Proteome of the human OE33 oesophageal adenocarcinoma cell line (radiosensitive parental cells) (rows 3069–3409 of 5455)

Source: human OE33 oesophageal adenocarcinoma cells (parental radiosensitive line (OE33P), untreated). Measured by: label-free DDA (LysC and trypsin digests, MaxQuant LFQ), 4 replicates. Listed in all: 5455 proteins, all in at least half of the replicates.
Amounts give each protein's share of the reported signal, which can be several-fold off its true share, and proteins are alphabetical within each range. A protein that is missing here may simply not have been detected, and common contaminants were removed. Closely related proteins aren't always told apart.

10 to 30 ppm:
- AATF
- ABHD16A
- ABRAXAS2
- ABT1
- ACAD11
- ACTR5
- ADD1
- ADPRS
- AGFG1
- AGMAT
- AK3
- AKT1
- ALKBH4
- AMDHD2
- ANAPC5
- ANKFY1
- ANKHD1
- ANO6
- ARAF
- ARAP1
- ARHGAP8
- ARID1A
- ARL3
- ARMC8
- ARRB1
- ARRDC1
- ATP2C1
- ATP6V0A1
- ATP6V0A2
- ATP6V1G1
- ATP6V1H
- ATR
- AURKA
- AVL9
- BCL2L13
- BLMH
- BPNT2
- C9orf78
- CAMK2D
- CANT1
- CCNH
- CCNT1
- CD276
- CD320
- CDC23
- CDC34
- CDK11B/CDK11A
- CDS1
- CDS2
- CFL2
- CHD8
- CHEK2
- CHMP1B
- CHMP5
- CIAO3
- CLN6
- CLP1
- CLPTM1L
- CMTR1
- CNIH1
- COG8
- COMTD1
- COPS8
- CROT
- CTCF
- CTTNBP2NL
- CXorf38
- DCAF7
- DCUN1D1
- DDX55
- DENR
- DHTKD1
- DHX33
- DHX8
- DNAJC11
- DOHH
- DPF2
- DRG2
- DUS3L
- DUSP12
- ECHDC1
- EIF2B3
- ELF1
- ELF3
- ELP2
- EP300
- EPB41L5
- EPS15
- EPS15L1
- ERBIN
- ERCC6L
- EREG
- EXOC5
- FAM107B
- FAM83B
- FBXL6
- FBXO22
- FKBP5
- FMR1
- FN3KRP
- FNTA
- FUCA1
- FXR2
- GATD3
- GEMIN7
- GFER
- GFM2
- GINS3
- GMPR2
- GNB1
- GOLGA3
- GOLGA4
- GOPC
- GPN1
- GTF2A2
- GTF2E2
- HBS1L
- HDAC3
- HEBP1
- HELZ2
- HIKESHI
- HLA-B
- HLTF
- HPS6
- HSBP1
- HTRA2
- IGBP1
- IGSF3
- IRS1
- KIAA1671
- KIF21A
- KNOP1
- KNTC1
- L2HGDH
- LAMB3
- LEO1
- LIPA
- LONP2
- LTN1
- LYN
- LZIC
- M6PR
- MARCHF6
- MBD3
- MBOAT2
- MED30
- MELTF
- METTL13
- MGAT1
- MIA2
- MLLT6
- MLPH
- MMAB
- MMUT
- MPP7
- MRPL22
- MRPL27
- MRPL46
- MRPS15
- MRPS28
- MRRF
- MST1R
- MT-ND1
- MTA1
- MTG1
- MTMR1
- MYD88
- MYO19
- MYO1D
- MYO5C
- MYO9B
- NAA30
- NAB2
- NBAS
- NCBP2
- NCOR1
- NDE1
- NDUFA3
- NDUFB11
- NEMF
- NENF
- NF1
- NFATC2IP
- NFIC
- NOM1
- NPC1
- NSMCE4A
- NUP62
- OSBPL11
- OTUD6B
- PACS1
- PACSIN3
- PALD1
- PARP9
- PCID2
- PCNP
- PCYT2
- PDE12
- PDZD8
- PEX11B
- PHKA1
- PIEZO1
- PLAU
- PLEKHG3
- PLPBP
- PMEPA1
- POGLUT3
- POLD3
- POLG
- POMP
- PPHLN1
- PPIG
- PPIL3
- PPM1B
- PPP1R18
- PPP1R2/PPP1R2B
- PPP3R1
- PPP4R2
- PPP6R2
- PQBP1
- PREB
- PRKAA1
- PRKACB
- PRKD2
- PRPSAP2
- PRXL2A
- PSEN1
- PSMB9
- PSMG1
- PTPMT1
- QPCTL
- RAB27A
- RAB27B
- RAB4A
- RABEPK
- RABIF
- RAD51
- RALGAPB
- RAMAC
- RANBP6
- RB1
- RBBP6
- RBBP9
- RBMS2
- RBPJ
- RCE1
- RDH13
- REEP4
- RETSAT
- RING1
- RIOX2
- RNF114
- RNF126
- RNMT
- RO60
- RPL37
- RPP30
- RPRD2
- RRP8
- RSL24D1
- RTF2
- SAP130
- SCAMP3
- SDAD1
- SDF2
- SELENOS
- SH3BP1
- SHOC2
- SHPK
- SIRT5
- SLC27A1
- SLC27A3
- SLC35B2
- SLC44A1
- SLC4A1AP
- SLC5A3
- SLC9A6
- SMARCB1
- SMURF2
- SMYD5
- SNAP23
- SNAPIN
- SNX4
- SNX8
- SOWAHC
- SP100
- SPCS1
- SPEN
- SQLE
- SRBD1
- ST7
- STAMBP
- STAT2
- STK3
- STK32C
- STX16
- STX4
- STXBP3
- SURF6
- SUZ12
- SYTL1
- TACO1
- TAF6L
- TBC1D15
- TCF25
- TFB1M
- TFB2M
- TIA1
- TIMM17B
- TIMM29
- TIPRL
- TLCD1
- TMED8
- TMEM147
- TMEM165
- TMEM245
- TNFAIP2
- TNS3
- TOMM7
- TPMT
- TRIM11
- TRIO
- TRIP11
- TRMT5
- TUBB2A/TUBB2B
- UBAP2
- UBE4B
- UPF2
- UQCC1
- USP3
- USP36
- VANGL1
- VPS37B
- VPS4A
- WDR5
- WDR6
- YIPF4
- YRDC
- YY1
- ZNF148
- ZNF579